Proteome of human blood plasma after immunodepletion of abundant proteins (rows 1–250 of 1000)

Blood plasma collected from a healthy female donor and pooled was passed through an immunoaffinity column that removes the fourteen most abundant plasma proteins, such as albumin, immunoglobulins and fibrinogen. It was then digested with trypsin and the peptides separated by high-resolution isoelectric focusing before LC-MS/MS, without isotopic labels. Depletion lets the much rarer proteins that leak into blood from tissues be detected.

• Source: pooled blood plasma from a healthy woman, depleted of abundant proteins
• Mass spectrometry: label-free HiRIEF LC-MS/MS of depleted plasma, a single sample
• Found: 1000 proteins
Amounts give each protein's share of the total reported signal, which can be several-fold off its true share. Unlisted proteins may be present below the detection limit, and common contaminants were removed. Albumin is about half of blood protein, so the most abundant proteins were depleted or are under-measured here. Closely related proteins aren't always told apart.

Kininogen-1 (KNG1): 41000 ppm; Apolipoprotein B-100 (APOB): 39000 ppm; Zinc-alpha-2-glycoprotein (AZGP1): 37000 ppm; Complement C5 (C5): 30000 ppm; Alpha-1-antichymotrypsin (SERPINA3): 29000 ppm; complement component 8, gamma polypeptide (C8G): 28000 ppm; Hemopexin (HPX): 26000 ppm; Protein AMBP (AMBP): 26000 ppm; Inter-alpha-trypsin inhibitor heavy chain H4 (ITIH4): 25000 ppm; N-acetylmuramoyl-L-alanine amidase (PGLYRP2): 24000 ppm; Prothrombin (F2): 22000 ppm; glutathione peroxidase 3 (GPX3): 22000 ppm; Afamin (AFM): 21000 ppm; Thyroxine-binding globulin (SERPINA7): 21000 ppm.
Inter-alpha-trypsin inhibitor heavy chain H1 (ITIH1): 21000 ppm; Apolipoprotein A-IV (APOA4): 19000 ppm; fetuin B (FETUB): 19000 ppm; complement component 1, q subcomponent, B chain (C1QB): 16000 ppm; carboxypeptidase B2 (plasma) (CPB2): 16000 ppm; C4b-binding protein alpha chain (C4BPA): 16000 ppm; Complement component C6 (C6): 16000 ppm; Heparin cofactor 2 (SERPIND1): 15000 ppm; Vitronectin (VTN): 15000 ppm; Alpha-2-antiplasmin (SERPINF2): 14000 ppm; Ficolin-3 (FCN3): 14000 ppm; complement factor I (CFI): 13000 ppm; Factor VII-activating protease (HABP2): 12000 ppm; Plasma protease C1 inhibitor (SERPING1): 12000 ppm.
Plasminogen (PLG): 12000 ppm; complement component 8, beta polypeptide (C8B): 12000 ppm; Antithrombin-III (SERPINC1): 12000 ppm; Complement factor H (CFH): 11000 ppm; Ceruloplasmin (CP): 11000 ppm; Apolipoprotein C-III (APOC3): 11000 ppm; Vitamin D-binding protein (GC): 11000 ppm; Apolipoprotein E (APOE): 10000 ppm; Beta-2-glycoprotein 1 (APOH): 10000 ppm; Complement component C7 (C7): 10000 ppm; Complement C3 (C3): 8200 ppm; Fibronectin (FN1): 7700 ppm; Gelsolin (GSN): 7500 ppm; Histidine-rich glycoprotein (HRG): 7100 ppm.
Coagulation factor XIII B chain (F13B): 6300 ppm; Complement component C8 alpha chain (C8A): 6200 ppm; Complement factor H-related protein 3 (CFHR3): 6000 ppm; Vitamin K-dependent protein S (PROS1): 5600 ppm; complement component 1, r subcomponent (C1R): 5200 ppm; Vitamin K-dependent protein C (PROC): 5000 ppm; Pigment epithelium-derived factor (SERPINF1): 4900 ppm; Fibrinogen gamma chain (FGG): 4200 ppm; Coagulation factor V (F5): 4000 ppm; Inter-alpha-trypsin inhibitor heavy chain H3 (ITIH3): 3900 ppm; Sulfhydryl oxidase 1 (QSOX1): 3600 ppm; fibulin 1 (FBLN1): 3600 ppm; Fibrinogen beta chain (FGB): 3500 ppm; Vascular cell adhesion protein 1 (VCAM1): 3400 ppm.
C-type lectin domain family 3, member B (CLEC3B): 3200 ppm; Alpha-1B-glycoprotein (A1BG): 3200 ppm; N-acylsphingosine amidohydrolase (non-lysosomal ceramidase) 2 (ASAH2): 3100 ppm; Apolipoprotein M (APOM): 3000 ppm; Mannose-binding protein C (MBL2): 3000 ppm; Clusterin (CLU): 3000 ppm; Complement C1r subcomponent-like protein (C1RL): 2900 ppm; Coagulation factor X (F10): 2900 ppm; coagulation factor XI (F11): 2600 ppm; Alpha-2-macroglobulin (A2M): 2600 ppm; Phosphatidylinositol-glycan-specific phospholipase D (GPLD1): 2400 ppm; Protein Z-dependent protease inhibitor (SERPINA10): 2400 ppm; Platelet basic protein (PPBP): 2100 ppm; Transforming growth factor-beta-induced protein ig-h3 (TGFBI): 2100 ppm.
Vasorin (VASN): 2100 ppm; Monocyte differentiation antigen CD14 (CD14): 2100 ppm; Mannan-binding lectin serine protease 2 (MASP2): 2000 ppm; Gamma-glutamyl hydrolase (GGH): 2000 ppm; macrophage stimulating 1 (MST1): 1900 ppm; Apolipoprotein L1 (APOL1): 1900 ppm; Proteoglycan 4 (PRG4): 1900 ppm; Carbonic anhydrase 2 (CA2): 1800 ppm; Apolipoprotein A-I (APOA1): 1800 ppm; Plastin-2 (LCP1): 1800 ppm; Peptidase inhibitor 16 (PI16): 1800 ppm; Angiotensinogen (AGT): 1800 ppm; Peroxiredoxin-2 (PRDX2): 1700 ppm; Insulin-like growth factor-binding protein 2 (IGFBP2): 1700 ppm.
Intercellular adhesion molecule 1 (ICAM1): 1600 ppm; biotinidase (BTD): 1600 ppm; von Willebrand factor (VWF): 1600 ppm; coagulation factor VII (serum prothrombin conversion accelerator) (F7): 1600 ppm; Serum amyloid P-component (APCS): 1600 ppm; Serum paraoxonase/arylesterase 1 (PON1): 1500 ppm; Cell surface glycoprotein MUC18 (MCAM): 1500 ppm; Complement factor H-related protein 5 (CFHR5): 1500 ppm; Target of Nesh-SH3 (ABI3BP): 1500 ppm; Catalase (CAT): 1500 ppm; Lumican (LUM): 1500 ppm; fibrinogen alpha chain (FGA): 1500 ppm; Complement factor H-related protein 2 (CFHR2): 1400 ppm; Aminopeptidase N (ANPEP): 1400 ppm.
Collectin-11 (COLEC11): 1400 ppm; Galectin-3-binding protein (LGALS3BP): 1400 ppm; hypoxia up-regulated 1 (HYOU1): 1300 ppm; Plasma kallikrein (KLKB1): 1300 ppm; Cadherin-5 (CDH5): 1300 ppm; C-reactive protein (CRP): 1200 ppm; Cadherin-2 (CDH2): 1200 ppm; Complement component C9 (C9): 1200 ppm; Attractin (ATRN): 1200 ppm; tenascin XB (TNXB): 1200 ppm; complement component 2 (C2): 1200 ppm; A disintegrin and metalloproteinase with thrombospondin motifs 13 (ADAMTS13): 1200 ppm; Coagulation factor XIII A chain (F13A1): 1100 ppm; IgGFc-binding protein (FCGBP): 1100 ppm.
Complement component C1q receptor (CD93): 1100 ppm; Mannosyl-oligosaccharide 1,2-alpha-mannosidase IA (MAN1A1): 1100 ppm; Amino acid transporter heavy chain SLC3A2 (SLC3A2): 1100 ppm; Endoplasmic reticulum chaperone BiP (HSPA5): 1100 ppm; Receptor-type tyrosine-protein phosphatase eta (PTPRJ): 1000 ppm; CD109 antigen (CD109): 1000 ppm; Plasma serine protease inhibitor (SERPINA5): 1000 ppm; Leukocyte immunoglobulin-like receptor subfamily A member 3 (LILRA3): 970 ppm; Lipopolysaccharide-binding protein (LBP): 920 ppm; Dipeptidase 2 (DPEP2): 920 ppm; Pantetheinase (VNN1): 900 ppm; CD163 molecule (CD163): 890 ppm; Protein S100-A9 (S100A9): 860 ppm; Laminin subunit beta-2 (LAMB2): 860 ppm.
Dopamine beta-hydroxylase (DBH): 850 ppm; Neuropilin-1 (NRP1): 840 ppm; Insulin-like growth factor-binding protein 3 (IGFBP3): 830 ppm; Receptor-type tyrosine-protein phosphatase F (PTPRF): 800 ppm; Amine oxidase [copper-containing] 3 (AOC3): 800 ppm; Prolow-density lipoprotein receptor-related protein 1 (LRP1): 800 ppm; ICOS ligand (ICOSLG): 800 ppm; Superoxide dismutase [Cu-Zn] (SOD1): 770 ppm; Tissue factor pathway inhibitor (TFPI): 750 ppm; hemoglobin, beta (HBB): 720 ppm; Complement C4-A (C4A): 690 ppm; Glutamyl aminopeptidase (ENPEP): 680 ppm; Uncharacterized protein (ENSP00000410815): 670 ppm; Albumin (ALB): 630 ppm.
Coagulation factor XII (F12): 630 ppm; ADAMTS-like protein 2 (ADAMTSL2): 630 ppm; Collagen alpha-3(VI) chain (COL6A3): 620 ppm; tenascin C (TNC): 620 ppm; aldolase A, fructose-bisphosphate (ALDOA): 620 ppm; Vitamin K-dependent protein Z (PROZ): 600 ppm; Fibrillin-1 (FBN1): 570 ppm; Coagulation factor IX (F9): 570 ppm; Interleukin-1 receptor accessory protein (IL1RAP): 570 ppm; Periostin (POSTN): 550 ppm; actin gamma 1 (ACTG1): 550 ppm; ubiquitin B (UBB): 550 ppm; Prenylcysteine oxidase 1 (PCYOX1): 540 ppm; Leucine-rich alpha-2-glycoprotein (LRG1): 520 ppm.
cat eye syndrome chromosome region, candidate 1 (CECR1): 510 ppm; SAA2-SAA4 readthrough (SAA2-SAA4): 500 ppm; CD5 antigen-like (CD5L): 490 ppm; Di-N-acetylchitobiase (CTBS): 470 ppm; Serotransferrin (TF): 450 ppm; Xaa-Pro dipeptidase (PEPD): 440 ppm; Corticosteroid-binding globulin (SERPINA6): 440 ppm; Glutathione reductase, mitochondrial (GSR): 430 ppm; Extracellular matrix protein 1 (ECM1): 430 ppm; Mannan-binding lectin serine protease 1 (MASP1): 430 ppm; activated leukocyte cell adhesion molecule (ALCAM): 420 ppm; integrin, beta 1 (fibronectin receptor, beta polypeptide, antigen CD29 includes MDF2, MSK12) (ITGB1): 420 ppm; Insulin-like growth factor-binding protein complex acid labile subunit (IGFALS): 410 ppm; Creatine kinase M-type (CKM): 390 ppm.
sex hormone-binding globulin (SHBG): 390 ppm; retinol binding protein 4, plasma (RBP4): 390 ppm; cartilage oligomeric matrix protein (COMP): 390 ppm; Laminin subunit beta-1 (LAMB1): 390 ppm; Cathepsin D (CTSD): 380 ppm; Contactin-1 (CNTN1): 380 ppm; Angiopoietin-related protein 3 (ANGPTL3): 370 ppm; Vascular endothelial growth factor receptor 3 (FLT4): 350 ppm; Inhibin beta C chain (INHBC): 350 ppm; Asialoglycoprotein receptor 2 (ASGR2): 350 ppm; Desmoglein-2 (DSG2): 340 ppm; Endoplasmin (HSP90B1): 340 ppm; N-acetyllactosaminide beta-1,3-N-acetylglucosaminyltransferase 2 (B3GNT2): 340 ppm; Cation-independent mannose-6-phosphate receptor (IGF2R): 330 ppm.
Brain acid soluble protein 1 (BASP1): 320 ppm; Vinculin (VCL): 320 ppm; Multiple inositol polyphosphate phosphatase 1 (MINPP1): 310 ppm; mannosidase, alpha, class 2A, member 2 (MAN2A2): 310 ppm; Alpha-mannosidase 2 (MAN2A1): 300 ppm; Purine nucleoside phosphorylase (PNP): 300 ppm; Apolipoprotein A-V (APOA5): 290 ppm; L-lactate dehydrogenase B chain (LDHB): 290 ppm; coiled-coil domain containing 126 (CCDC126): 290 ppm; Phospholipid transfer protein (PLTP): 280 ppm; Adhesion G-protein coupled receptor G6 (ADGRG6): 280 ppm; Lactotransferrin (LTF): 280 ppm; Platelet-activating factor acetylhydrolase (PLA2G7): 270 ppm; Phosphoglycerate kinase 1 (PGK1): 270 ppm.
Peroxiredoxin-6 (PRDX6): 270 ppm; Protein disulfide-isomerase A3 (PDIA3): 260 ppm; Carboxypeptidase N catalytic chain (CPN1): 260 ppm; Epidermal growth factor receptor (EGFR): 260 ppm; mesothelin (MSLN): 260 ppm; protein tyrosine phosphatase, receptor type, S (PTPRS): 260 ppm; Methanethiol oxidase (SELENBP1): 260 ppm; Alpha-amylase 1B (AMY1B): 250 ppm; Roundabout homolog 4 (ROBO4): 250 ppm; Leukotriene A-4 hydrolase (LTA4H): 250 ppm; Inter-alpha-trypsin inhibitor heavy chain H2 (ITIH2): 250 ppm; Calsyntenin-1 (CLSTN1): 240 ppm; calcium channel, voltage-dependent, alpha 2/delta subunit 1 (CACNA2D1): 240 ppm; N-acetylglucosamine-1-phosphotransferase subunit gamma (GNPTG): 240 ppm.
pyruvate kinase, muscle (PKM): 240 ppm; Neuropilin-2 (NRP2): 240 ppm; Extracellular serine/threonine protein kinase FAM20C (FAM20C): 230 ppm; ADAMTS-like protein 4 (ADAMTSL4): 230 ppm; Autotaxin (ENPP2): 220 ppm; cartilage acidic protein 1 (CRTAC1): 220 ppm; Chromogranin-A (CHGA): 220 ppm; SPARC-like protein 1 (SPARCL1): 220 ppm; Neogenin (NEO1): 220 ppm; Pancreatic triacylglycerol lipase (PNLIP): 220 ppm; Neural cell adhesion molecule L1 (L1CAM): 210 ppm; Tissue alpha-L-fucosidase (FUCA1): 210 ppm; Apolipoprotein C-II (APOC2): 210 ppm; GDH/6PGL endoplasmic bifunctional protein (H6PD): 210 ppm.
L-selectin (SELL): 200 ppm; transketolase (TKT): 200 ppm; Macrophage mannose receptor 1 (MRC1): 200 ppm; C4b-binding protein beta chain (C4BPB): 200 ppm; Adhesion G protein-coupled receptor F5 (ADGRF5): 200 ppm; biliverdin reductase B (BLVRB): 200 ppm; Procollagen C-endopeptidase enhancer 1 (PCOLCE): 200 ppm; Plexin-B1 (PLXNB1): 200 ppm; Beta-1,4-glucuronyltransferase 1 (B4GAT1): 200 ppm; Cadherin-related family member 5 (CDHR5): 190 ppm; 72 kDa type IV collagenase (MMP2): 190 ppm; Protein ERGIC-53 (LMAN1): 190 ppm; Reelin (RELN): 190 ppm; Reticulon-4 receptor-like 2 (RTN4RL2): 180 ppm.
Dipeptidyl peptidase 4 (DPP4): 180 ppm; Sialic acid-binding Ig-like lectin 14 (SIGLEC14): 180 ppm; Rab GDP dissociation inhibitor beta (GDI2): 170 ppm; fibroblast activation protein, alpha (FAP): 170 ppm; selenoprotein P, plasma, 1 (SEPP1): 170 ppm; Ecto-ADP-ribosyltransferase 3 (ART3): 170 ppm; Reversion-inducing cysteine-rich protein with Kazal motifs (RECK): 160 ppm; Contactin-6 (CNTN6): 160 ppm; Multimerin-2 (MMRN2): 160 ppm; Phosphatidylethanolamine-binding protein 1 (PEBP1): 160 ppm; Lysosome-associated membrane glycoprotein 2 (LAMP2): 160 ppm; Phosphatidylcholine-sterol acyltransferase (LCAT): 150 ppm.

Complement components, coagulation factors, serpin protease inhibitors and apolipoproteins make up the top of the list, as expected for plasma. Fibrinogen gamma chain and complement C3 rank lower than they would in whole plasma because they are among the depletion targets. Intestinal cadherins such as cadherin-17 and CDHR5 appear at very low levels, consistent with small amounts of tissue-derived protein reaching the blood.